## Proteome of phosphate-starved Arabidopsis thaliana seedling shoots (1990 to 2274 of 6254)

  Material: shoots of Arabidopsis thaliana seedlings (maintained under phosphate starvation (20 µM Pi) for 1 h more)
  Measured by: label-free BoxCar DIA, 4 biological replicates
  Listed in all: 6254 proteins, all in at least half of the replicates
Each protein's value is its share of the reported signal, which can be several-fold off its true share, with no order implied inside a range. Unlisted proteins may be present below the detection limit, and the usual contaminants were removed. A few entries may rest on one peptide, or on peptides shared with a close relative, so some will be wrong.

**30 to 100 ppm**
Symbol	Protein
AAAS	Aladin
AAK6	Adenylate kinase isoenzyme 6 homolog
ABC1K3	Protein ACTIVITY OF BC1 COMPLEX KINASE 3, chloroplastic
ABC1K8	Protein ACTIVITY OF BC1 COMPLEX KINASE 8, chloroplastic
accD	Acetyl-coenzyme A carboxylase carboxyl transferase subunit beta, chloroplastic
ACLA-3	ATP-citrate synthase alpha chain protein 3
ACLB-1	ATP-citrate synthase beta chain protein 1
ADNT1	Mitochondrial adenine nucleotide transporter ADNT1
AGAL1	Alpha-galactosidase 1
AGD7	ADP-ribosylation factor GTPase-activating protein AGD7
AHP2	Histidine-containing phosphotransfer protein 2
AMC1	Metacaspase-1
ARASP2	Probable membrane metalloprotease ARASP2, chloroplastic
ARF3	ADP-ribosylation factor 3
ASD1	Alpha-L-arabinofuranosidase 1
At1g01080	RNA-binding (RRM/RBD/RNP motifs) family protein
At1g06620	1-aminocyclopropane-1-carboxylate oxidase homolog 1
At1g11090	(thale cress) hypothetical protein
At1g11930	Pyridoxal phosphate homeostasis protein
At1g14910	Putative clathrin assembly protein At1g14910
At1g16790	At1g16790
AT1G20225.1	
At1g21630	Calcium-binding EF hand family protein
At1g22440	Alcohol dehydrogenase-like 2
At1g23130	At1g23130/T26J12_10
At1g27530	Ubiquitin-fold modifier-conjugating enzyme 1
At1g28600	GDSL esterase/lipase At1g28600
At1g30700	Berberine bridge enzyme-like 8
AT1G34220.1	
At1g45150	Alpha-1,6-mannosyl-glycoprotein 2-beta-N-acetylglucosaminyltransferase
AT1G56050.1	
AT1G66410.1	
At1g70570	Anthranilate phosphoribosyltransferase
At1g71480	Nuclear transport factor 2 (NTF2) family protein
At1g72480	Uncharacterized protein At1g72480
At1g76140	Prolyl endopeptidase
At1g78490	CYP708A3
At2g07360	Uncharacterized protein At2g07360
At2g19940	Probable N-acetyl-gamma-glutamyl-phosphate reductase, chloroplastic
At2g25910	3'-5' exonuclease domain-containing protein / K homology domain-containing protein / KH domain-containing protein
At2g26730	Probable inactive receptor kinase At2g26730
At2g26780	ARM repeat superfamily protein
At2g27260	(thale cress) hypothetical protein
At2g28430	At2g28430/T1B3.5
At2g28490	Vicilin-like seed storage protein At2g28490
At2g34810	Berberine bridge enzyme-like 16
At2g35920	DExH-box ATP-dependent RNA helicase DExH1
At2g39630	Nucleotide-diphospho-sugar transferases superfamily protein
At2g42230	TBCC domain-containing protein 1
At2g43945	Cysteine sulfinate desulfinase/cysteine desulfurase and related enzymes
AT2G46890	Oxidoreductase
At2g47540	Pollen Ole e 1 allergen and extensin family protein
AT2G47960.1	
At3g01930	Major facilitator superfamily protein
At3g03090	D-xylose-proton symporter-like 1
At3g03920	Putative H/ACA ribonucleoprotein complex subunit 1-like protein 1
At3g04480	Diphthine--ammonia ligase
At3g07180	GPI transamidase component PIG-S-like protein
At3g07230	Wound-induced basic protein
AT3G07480.1	
At3g11400	Eukaryotic translation initiation factor 3 subunit like protein
At3g14920	Peptide N-acetyl-beta-D-glucosaminyl asparaginase amidase A N-terminal domain-containing protein
At3g20790	NAD(P)-binding Rossmann-fold superfamily protein
At3g23300	Probable methyltransferase PMT1
At3g28760	3-dehydroquinate synthase
At3g44190	FAD/NAD(P)-binding oxidoreductase family protein
At3g47420	Putative glycerol-3-phosphate transporter 1
AT3G47800.1	
At3g48140	(thale cress) hypothetical protein
AT3G48720.1	
AT3G54200.1	
At3g54440	beta-galactosidase
At3g56060	Glucose-methanol-choline oxidoreductase N-terminal domain-containing protein
At3g57050	Cystathionine beta-lyase, chloroplastic
At4g07390/At5g59470	Mannose-P-dolichol utilization defect 1 protein homolog 2
At4g10050	Protein phosphatase methylesterase 1
At4g12340	AT4g12340/T4C9_180
At4g12390	(thale cress) hypothetical protein
At4g13180	Uncharacterized protein
At4g13780	Methionine--tRNA ligase, cytoplasmic
AT4G16060.1	
At4g18030	Probable methyltransferase PMT14
At4g20840	Berberine bridge enzyme-like 21
At4g22517	Bifunctional inhibitor/lipid-transfer protein/seed storage 2S albumin superfamily protein
At4g24330	At4g24330
At4g24340	At4g24340
At4g28740	LOW PSII ACCUMULATION-like protein
At4g28940	Phosphorylase superfamily protein
At4g35785	RNA-binding (RRM/RBD/RNP motifs) family protein
At4g36210	Transmembrane/coiled-coil protein (DUF726)
At4g38225	Glycerol kinase
At4g38870	Putative F-box protein At4g38870
At5g01010	Uncharacterized protein At5g01010
At5g02940	Putative ion channel POLLUX-like 1
At5g07830	Heparanase-like protein 1
At5g10460	At5g10460
At5g12110	Elongation factor 1-beta 1
At5g13030	Selenoprotein O
At5g15680	(thale cress) hypothetical protein
AT5G16550.1	
At5g18400	Anamorsin homolog
At5g26190	Cysteine/Histidine-rich C1 domain family protein
At5g27450	Mevalonate kinase
At5g42100	Glucan endo-1,3-beta-glucosidase 10
AT5G43400.1	
At5g44390	Berberine bridge enzyme-like 25
At5g49980	Transport inhibitor response 1-like protein
AT5G51150.1	
At5g55070	Dihydrolipoyllysine-residue succinyltransferase component of 2-oxoglutarate dehydrogenase complex 1, mitochondrial
At5g56900	Zinc finger CCCH domain-containing protein 64
At5g64380	fructose-bisphosphatase
At5g64830	Programmed cell death protein 2 C-terminal domain-containing protein
At5g66530	glucose-6-phosphate 1-epimerase
AT5G66920.1	
At5g67150	HXXXD-type acyl-transferase family protein
BCCP2/BCCP1	Biotin carboxyl carrier protein of acetyl-CoA carboxylase 2, chloroplastic
BFRUCT4	Acid beta-fructofuranosidase 4, vacuolar
BGAL10	Beta-galactosidase 10
BIG2	Brefeldin A-inhibited guanine nucleotide-exchange protein 2
BON2	Protein BONZAI 2
BXL1	Beta-D-xylosidase 1
CAR7	Protein C2-DOMAIN ABA-RELATED 7
CAR8	Protein C2-DOMAIN ABA-RELATED 8
CBP60B	Calmodulin-binding protein 60 B
CBSCBSPB1	CBS domain-containing protein CBSCBSPB1
CCC1	Cation-chloride cotransporter 1
CCT2	T-complex protein 1 subunit beta
CCT6A	T-complex protein 1 subunit zeta 1
CER2	Protein ECERIFERUM 2
COX1	Cytochrome c oxidase subunit 1
CPN10-2	10 kDa chaperonin 2, chloroplastic
CXE12	Probable carboxylesterase 12
CYP21-4	Peptidyl-prolyl cis-trans isomerase CYP21-4
CYP71A20	Cytochrome P450 71A20
CYSD1	Bifunctional L-3-cyanoalanine synthase/cysteine synthase D1
DHNAT1	1,4-dihydroxy-2-naphthoyl-CoA thioesterase 1
DJ1B	Protein DJ-1 homolog B
DRT102	DNA damage-repair/toleration protein DRT102
DTX46	Protein DETOXIFICATION 46, chloroplastic
EBM	Mannosylglycoprotein endo-beta-mannosidase
EIF2B	Eukaryotic translation initiation factor 2 subunit beta
EMB2768	Tyrosine--tRNA ligase, chloroplastic/mitochondrial
EMB3004	Bifunctional 3-dehydroquinate dehydratase/shikimate dehydrogenase, chloroplastic
ENO3	Cytosolic enolase 3
ENODL15	Early nodulin-like protein 15
ETFA	Electron transfer flavoprotein subunit alpha, mitochondrial
EXLA1	Expansin-like A1
FER1	Ferritin-1, chloroplastic
FMT	Clustered mitochondria protein
FTIP3	FT-interacting protein 3
G6PD2	Glucose-6-phosphate 1-dehydrogenase 2, chloroplastic
GAMMACAL2	Gamma carbonic anhydrase-like 2, mitochondrial
GAT1_2.1	Putative glutamine amidotransferase GAT1_2.1
GGPPS1	Heterodimeric geranylgeranyl pyrophosphate synthase large subunit 1, chloroplastic
GGT1	Glutathione hydrolase 1
GH3.17	Indole-3-acetic acid-amido synthetase GH3.17
GLP9	Germin-like protein subfamily 1 member 8
GLT1	Glutamate synthase 1 [NADH], chloroplastic
GLTP1	Glycolipid transfer protein 1
GLX2-4	Probable hydroxyacylglutathione hydrolase 2, chloroplastic
GRF2	14-3-3-like protein GF14 omega
GSA1	Glutamate-1-semialdehyde 2,1-aminomutase 1, chloroplastic
GSNAP	Gamma-soluble NSF attachment protein
GULLO2	L-gulonolactone oxidase 2
HDT1	Histone deacetylase HDT1
HEME1	Uroporphyrinogen decarboxylase 1, chloroplastic
HISN1B	ATP phosphoribosyltransferase 2, chloroplastic
HISN2	Histidine biosynthesis bifunctional protein hisIE, chloroplastic
IBR3	Probable acyl-CoA dehydrogenase IBR3
IF3-2	Translation initiation factor IF3-2, chloroplastic
IMDH3	3-isopropylmalate dehydrogenase 3, chloroplastic
IPMS2	2-isopropylmalate synthase 2, chloroplastic
JAL3	Jacalin-related lectin 3
KDSA1	2-dehydro-3-deoxyphosphooctonate aldolase 1
KEA1	K(+) efflux antiporter 1, chloroplastic
LACS8	Long chain acyl-CoA synthetase 8
LECRK17	L-type lectin-domain containing receptor kinase I.7
LGALDH	L-galactose dehydrogenase
LTPG20	Non-specific lipid transfer protein GPI-anchored 20
MES3	Methylesterase 3
MSR4	Peptide methionine sulfoxide reductase A4, chloroplastic
NCBP	Eukaryotic translation initiation factor NCBP
NDB2	External alternative NAD(P)H-ubiquinone oxidoreductase B2, mitochondrial
NSP4	Thiohydroximate-O-sulfate sulfur/sulfate-lyase (nitrile-forming) NSP4
NTF2	Nuclear transport factor 2
OVA2	Isoleucine--tRNA ligase, chloroplastic/mitochondrial
P23-1	Co-chaperone protein p23-1
PAB	Protein IN CHLOROPLAST ATPASE BIOGENESIS, chloroplastic
PAB8	Polyadenylate-binding protein 8
PAP10	Purple acid phosphatase 10
PAP4	Purple acid phosphatase 4
PCK1	Phosphoenolpyruvate carboxykinase (ATP) 1
PCNA2	Proliferating cell nuclear antigen 2
PCRK1	Serine/threonine-protein kinase PCRK1
PER10	Peroxidase 10
PER52	Peroxidase 52
PER7	Peroxidase 7
PER73	Peroxidase 73
PETs	Polyprotein of EF-Ts, chloroplastic
PFP-BETA1	Pyrophosphate--fructose 6-phosphate 1-phosphotransferase subunit beta 1
PGD3	6-phosphogluconate dehydrogenase, decarboxylating 3, chloroplastic
PGRL1B	PGR5-like protein 1B, chloroplastic
PHB3	Prohibitin-3, mitochondrial
PHOT2	Phototropin-2
PILS3	Protein PIN-LIKES 3
PIP1-3	Aquaporin PIP1-3
PMK	Phosphomevalonate kinase, peroxisomal
PP2AB1	Serine/threonine protein phosphatase 2A 55 kDa regulatory subunit B alpha isoform
PPA5	Soluble inorganic pyrophosphatase 5
PPH1	Protein phosphatase 2C 57
PREP2	Presequence protease 2, chloroplastic/mitochondrial
PRMT13	Probable histone-arginine methyltransferase 1.3
PRMT14	Probable histone-arginine methyltransferase 1.4
PROC1	Pyrroline-5-carboxylate reductase
PRXIIF	Peroxiredoxin-2F, mitochondrial
PSBR	Photosystem II 10 kDa polypeptide, chloroplastic
PSL4	Glucosidase 2 subunit beta
PSL5	Probable glucan 1,3-alpha-glucosidase
PTAC14	Protein PLASTID TRANSCRIPTIONALLY ACTIVE 14
PXMT1	Paraxanthine methyltransferase 1
PYR1	Abscisic acid receptor PYR1
RANBP1B	Ran-binding protein 1 homolog b
RANGAP2	RAN GTPase-activating protein 2
RBG7	Glycine-rich RNA-binding protein 7
RGTB1	Geranylgeranyl transferase type-2 subunit beta 1
RHD3	Protein ROOT HAIR DEFECTIVE 3
RKL1	Probable inactive receptor kinase At1g48480
RPL10AB	Large ribosomal subunit protein uL1y
RPL18B	Large ribosomal subunit protein eL18y
rpl20	Large ribosomal subunit protein bL20c
RPL24B	Large ribosomal subunit protein eL24y
RPL28C	Large ribosomal subunit protein eL28y
RPL32B	Large ribosomal subunit protein eL32y
RPL6A	Large ribosomal subunit protein eL6z
RPN12A	26S proteasome non-ATPase regulatory subunit 8 homolog A
rpoA	DNA-directed RNA polymerase subunit alpha
RPS10A	Small ribosomal subunit protein eS10z
RPS19	Small ribosomal subunit protein uS19m
RPS28A	Small ribosomal subunit protein eS28z/eS28y
RPT4A	26S proteasome regulatory subunit 10B homolog A
RS31	Serine/arginine-rich splicing factor RS31
RSZ22	Serine/arginine-rich splicing factor RSZ22
RSZ22A	Serine/arginine-rich splicing factor RSZ22A
SAC7	Phosphoinositide phosphatase SAC7
SAL1	3'(2'),5'-bisphosphate nucleotidase 1
SAMC1	S-adenosylmethionine carrier 1, chloroplastic/mitochondrial
SBE2.2	1,4-alpha-glucan-branching enzyme 2-2, chloroplastic/amyloplastic
SBT1.4	Subtilisin-like protease SBT1.4
SBT2.1	Subtilisin-like protease SBT2.1
SCPL42	Serine carboxypeptidase-like 42
SDR1	(+)-neomenthol dehydrogenase
SEC23F	Protein transport protein SEC23 F
SEC24B	Protein transport protein SEC24 B
SEC24C	Protein transport protein SEC24 C
SEC6	Exocyst complex component SEC6
SKL2	Probable inactive shikimate kinase like 2, chloroplastic
SMT2	24-methylenesterol C-methyltransferase 2
SSL1	Protein STRICTOSIDINE SYNTHASE-LIKE 1
SSL8	Protein STRICTOSIDINE SYNTHASE-LIKE 8
STT3B	Dolichyl-diphosphooligosaccharide--protein glycosyltransferase subunit STT3B
SUC1	Sucrose transport protein SUC1
SYT5	Synaptotagmin-5
TATC	Sec-independent protein translocase protein TATC, chloroplastic
TBL10	Protein trichome birefringence-like 10
THA2	Probable low-specificity L-threonine aldolase 2
TIF3F1	Eukaryotic translation initiation factor 3 subunit F
TIP2-2	Probable aquaporin TIP2-2
TIP41L	TIP41-like protein
TKL-2	Transketolase-2, chloroplastic
TOC75-3	Protein TOC75-3, chloroplastic
TOPP2	Serine/threonine-protein phosphatase PP1 isozyme 2
TUBA6	Tubulin alpha-6 chain
UBC5/UBC4	Ubiquitin-conjugating enzyme E2 5
UBP2	Ubiquitin carboxyl-terminal hydrolase 2
UCH2	Ubiquitin carboxyl-terminal hydrolase 2
UGT71B7	UDP-glycosyltransferase 71B7
UGT71C5	UDP-glycosyltransferase 71C5
UGT72B1	UDP-glycosyltransferase 72B1
UGT75C1	UDP-glycosyltransferase 75C1
UMK3	UMP-CMP kinase 3
UP3	Stress-response A/B barrel domain-containing protein UP3
UXS4	UDP-glucuronic acid decarboxylase 4
VRN1	B3 domain-containing transcription factor VRN1
XDH1	Xanthine dehydrogenase 1
XK1	D-ribulose kinase